Retinoic acid early-inducible protein 1-alpha (Raet1a) in Mus musculus

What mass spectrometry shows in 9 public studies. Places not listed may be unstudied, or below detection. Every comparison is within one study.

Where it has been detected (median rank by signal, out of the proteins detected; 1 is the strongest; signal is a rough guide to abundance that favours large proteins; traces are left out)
RAW264.7 cells	rank 1400 of 5300 (3 studies, 950 to 4300)

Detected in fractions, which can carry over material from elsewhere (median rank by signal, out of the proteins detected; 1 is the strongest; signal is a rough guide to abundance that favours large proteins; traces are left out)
RAW264.7 cells, exosomes	rank 52 of 790 (1 study)
small intestinal epithelial cells, membranes	rank 600 of 6400 (1 study)

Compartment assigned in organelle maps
plasma membrane	E14TG2a cells

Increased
serum-free conditioned medium of mouse RAW264.7 macrophage cells; DMXAA (4 h) vs DMSO: 2× (n=3)

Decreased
allograft tumors of mouse melanoma cells grown in C57BL/6 mice; Ndufs4 knockout vs non-targeting control: 1.5× (n=4)
mouse RAW264.7 macrophage cell line; IFN-γ and LPS (24 h) vs untreated: 3.4× (n=3, technical repeats)
RAW264.7-Dox-Cas9 mouse macrophage cells with Cas9 induced by doxycycline; Psmb7 knockout vs ROSA control knockout, untreated: 1.8× (n=3)
RAW264.7-Dox-Cas9 mouse macrophage cells with Cas9 induced by doxycycline; Psmb7 knockout vs ROSA control knockout, both stimulated with LPS: 1.5× (n=3)